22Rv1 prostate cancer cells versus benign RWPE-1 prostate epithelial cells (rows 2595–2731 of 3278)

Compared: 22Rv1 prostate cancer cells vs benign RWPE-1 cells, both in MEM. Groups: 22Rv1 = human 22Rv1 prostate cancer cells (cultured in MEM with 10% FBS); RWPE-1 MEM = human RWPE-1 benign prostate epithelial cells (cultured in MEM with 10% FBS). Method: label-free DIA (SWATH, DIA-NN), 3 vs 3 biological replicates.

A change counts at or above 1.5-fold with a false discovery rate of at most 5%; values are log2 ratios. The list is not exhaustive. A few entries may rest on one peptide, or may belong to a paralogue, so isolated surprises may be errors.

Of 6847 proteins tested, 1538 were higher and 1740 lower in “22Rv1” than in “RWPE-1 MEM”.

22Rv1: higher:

| gene | accession | log2 fold change | consistent replicates |
| --- | --- | --- | --- |
| TUT4 | Q5TAX3 | +0.8 | 3/3 |
| GFUS | Q13630 | +0.8 | 3/3 |
| TUBGCP3 | Q96CW5 | +0.8 | 3/3 |
| UBE2J1 | Q9Y385 | +0.8 | 3/3 |
| ASF1B | Q9NVP2 | +0.8 | 3/3 |
| ISOC2 | Q96AB3 | +0.8 | 3/3 |
| ZNF768 | Q9H5H4 | +0.8 | 3/3 |
| DFFB | O76075 | +0.8 | 3/3 |
| GLA | P06280 | +0.8 | 3/3 |
| RAB21 | Q9UL25 | +0.8 | 3/3 |
| ECT2 | Q9H8V3 | +0.8 | 3/3 |
| EXOG | Q9Y2C4 | +0.8 | 3/3 |
| PSPC1 | Q8WXF1 | +0.8 | 3/3 |
| PCBP2 | Q15366 | +0.8 | 3/3 |
| CNOT1 | A5YKK6 | +0.8 | 3/3 |
| MYO6 | Q9UM54 | +0.8 | 3/3 |
| RACGAP1 | Q9H0H5 | +0.8 | 3/3 |
| LPCAT1 | Q8NF37 | +0.8 | 3/3 |
| GTPBP1 | O00178 | +0.7 | 3/3 |
| LRRC40 | Q9H9A6 | +0.7 | 3/3 |
| DGUOK | Q16854 | +0.7 | 3/3 |
| HADH | Q16836 | +0.7 | 3/3 |
| BROX | Q5VW32 | +0.7 | 3/3 |
| ALG10 | Q5BKT4 | +0.7 | 3/3 |
| TMEM109 | Q9BVC6 | +0.7 | 3/3 |
| CCZ1B/CCZ1 | P86790 | +0.7 | 3/3 |
| MAPK1 | P28482 | +0.7 | 3/3 |
| HTRA2 | O43464 | +0.7 | 3/3 |
| CAMK1 | Q14012 | +0.7 | 3/3 |
| MRPL15 | Q9P015 | +0.7 | 3/3 |
| ASPSCR1 | Q9BZE9 | +0.7 | 3/3 |
| TMEM192 | Q8IY95 | +0.7 | 3/3 |
| CHMP7 | Q8WUX9 | +0.7 | 3/3 |
| RALGAPA1 | Q6GYQ0 | +0.7 | 3/3 |
| FKBP2 | P26885 | +0.7 | 3/3 |
| ETNK1 | Q9HBU6 | +0.7 | 3/3 |
| TPI1 | P60174 | +0.7 | 3/3 |
| AHSA1 | O95433 | +0.7 | 3/3 |
| PRKDC | P78527 | +0.7 | 3/3 |
| PGRMC1 | O00264 | +0.7 | 3/3 |
| SETMAR | Q53H47 | +0.7 | 3/3 |
| NEMF | O60524 | +0.7 | 3/3 |
| RRM2B | Q7LG56 | +0.7 | 3/3 |
| PTS | Q03393 | +0.7 | 3/3 |
| GCAT | O75600 | +0.7 | 3/3 |
| HEMK2 | Q9Y5N5 | +0.7 | 3/3 |
| UQCR10 | Q9UDW1 | +0.7 | 3/3 |
| RRM2 | P31350 | +0.7 | 3/3 |
| ENTPD5 | O75356 | +0.7 | 3/3 |
| EEFSEC | P57772 | +0.7 | 3/3 |
| NGLY1 | Q96IV0 | +0.7 | 3/3 |
| DGAT1 | O75907 | +0.7 | 3/3 |
| ARNT | P27540 | +0.7 | 3/3 |
| GTF2E2 | P29084 | +0.7 | 3/3 |
| QARS1 | P47897 | +0.7 | 3/3 |
| TBC1D8B | Q0IIM8 | +0.7 | 2/2 |
| TUBGCP5 | Q96RT8 | +0.7 | 3/3 |
| ARPIN | Q7Z6K5 | +0.7 | 3/3 |
| AKR7A2 | O43488 | +0.7 | 3/3 |
| C17orf75 | Q9HAS0 | +0.7 | 3/3 |
| CLASP2 | O75122 | +0.7 | 3/3 |
| RNF5 | Q99942 | +0.7 | 3/3 |
| MRPL38 | Q96DV4 | +0.7 | 3/3 |
| TUBB2A | Q13885 | +0.7 | 3/3 |
| ABCF2 | Q9UG63 | +0.7 | 3/3 |
| XXYLT1 | Q8NBI6 | +0.7 | 3/3 |
| NUDT19 | A8MXV4 | +0.7 | 3/3 |
| NFKBIA | P25963 | +0.7 | 3/3 |

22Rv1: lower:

| gene | protein id | log2 fold change | consistent replicates |
| --- | --- | --- | --- |
| CHD4 | Q14839 | -0.8 | 3/3 |
| LRRC8E | Q6NSJ5 | -0.8 | 3/3 |
| RPS6KA1 | Q15418 | -0.8 | 3/3 |
| PBXIP1 | Q96AQ6 | -0.8 | 3/3 |
| CTDSPL2 | Q05D32 | -0.8 | 3/3 |
| BCS1L | Q9Y276 | -0.8 | 3/3 |
| NCOR2 | Q9Y618 | -0.8 | 3/3 |
| CYSTM1 | Q9H1C7 | -0.8 | 3/3 |
| MGLL | Q99685 | -0.8 | 2/2 |
| DNAJC7 | Q99615 | -0.8 | 3/3 |
| SNIP1 | Q8TAD8 | -0.8 | 3/3 |
| IDH3B | O43837 | -0.8 | 3/3 |
| CAMSAP2 | Q08AD1 | -0.8 | 3/3 |
| MARF1 | Q9Y4F3 | -0.8 | 3/3 |
| PCCA | P05165 | -0.8 | 3/3 |
| TRIP4 | Q15650 | -0.8 | 3/3 |
| ZHX3 | Q9H4I2 | -0.8 | 3/3 |
| MGST2 | Q99735 | -0.8 | 3/3 |
| GOLPH3 | Q9H4A6 | -0.8 | 3/3 |
| PSMA3 | P25788 | -0.8 | 3/3 |
| TOR1AIP1 | Q5JTV8 | -0.8 | 3/3 |
| PRRC2B | Q5JSZ5 | -0.8 | 3/3 |
| KRAS | P01116 | -0.8 | 3/3 |
| TIMM50 | Q3ZCQ8 | -0.8 | 3/3 |
| GTF2H1 | P32780 | -0.8 | 3/3 |
| GBP1 | P32455 | -0.8 | 3/3 |
| SDAD1 | Q9NVU7 | -0.8 | 3/3 |
| YIF1A | O95070 | -0.8 | 3/3 |
| RBM15 | Q96T37 | -0.8 | 3/3 |
| NUMBL | Q9Y6R0 | -0.8 | 2/2 |
| ITPR3 | Q14573 | -0.8 | 3/3 |
| RPLP2 | P05387 | -0.8 | 3/3 |
| TCERG1 | O14776 | -0.8 | 3/3 |
| CDC123 | O75794 | -0.8 | 3/3 |
| GNL3L | Q9NVN8 | -0.8 | 3/3 |
| ADH5 | P11766 | -0.8 | 3/3 |
| NOP58 | Q9Y2X3 | -0.8 | 3/3 |
| KDF1 | Q8NAX2 | -0.8 | 3/3 |
| MACF1 | Q9UPN3 | -0.8 | 3/3 |
| ARFGAP2 | Q8N6H7 | -0.8 | 3/3 |
| ELAVL1 | Q15717 | -0.7 | 3/3 |
| MORC3 | Q14149 | -0.7 | 3/3 |
| SMC6 | Q96SB8 | -0.7 | 3/3 |
| MTX2 | O75431 | -0.7 | 3/3 |
| ETV6 | P41212 | -0.7 | 3/3 |
| ASCC2 | Q9H1I8 | -0.7 | 3/3 |
| LARS1 | Q9P2J5 | -0.7 | 3/3 |
| PSMA6 | P60900 | -0.7 | 3/3 |
| PGAM1 | P18669 | -0.7 | 3/3 |
| TRIM5 | Q9C035 | -0.7 | 3/3 |
| PSMA2 | P25787 | -0.7 | 3/3 |
| WIPF2 | Q8TF74 | -0.7 | 3/3 |
| MRTO4 | Q9UKD2 | -0.7 | 3/3 |
| BCL10 | O95999 | -0.7 | 3/3 |
| CDC16 | Q13042 | -0.7 | 3/3 |
| TWNK | Q96RR1 | -0.7 | 3/3 |
| MTAP | Q13126 | -0.7 | 3/3 |
| STIM2 | Q9P246 | -0.7 | 3/3 |
| DSG2 | Q14126 | -0.7 | 3/3 |
| FUT11 | Q495W5 | -0.7 | 3/3 |
| DHX38 | Q92620 | -0.7 | 3/3 |
| PRPF38B | Q5VTL8 | -0.7 | 3/3 |
| ERGIC3 | Q9Y282 | -0.7 | 3/3 |
| NFAT5 | O94916 | -0.7 | 3/3 |
| OTUD7B | Q6GQQ9 | -0.7 | 3/3 |
| MTREX | P42285 | -0.7 | 3/3 |
| METTL5 | Q9NRN9 | -0.7 | 2/2 |
| DDX3X | O00571 | -0.7 | 3/3 |
| DNAJC9 | Q8WXX5 | -0.7 | 3/3 |